== CCDC86 – Coiled-coil domain containing 86, Chlorocebus sabaeus ==

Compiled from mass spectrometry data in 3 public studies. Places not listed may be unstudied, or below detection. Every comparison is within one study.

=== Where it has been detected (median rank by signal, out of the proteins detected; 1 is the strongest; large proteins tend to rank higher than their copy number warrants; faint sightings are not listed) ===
Vero E6 cells (Chlorocebus sabaeus with Severe acute respiratory syndrome coronavirus 2) — no. 1900 of 5200 (2 studies, 290 to 3500)
Vero E6 cells — no. 2000 of 5100 (2 studies, 400 to 3500)
COS-7 cells — no. 3700 of 7900 (1 study)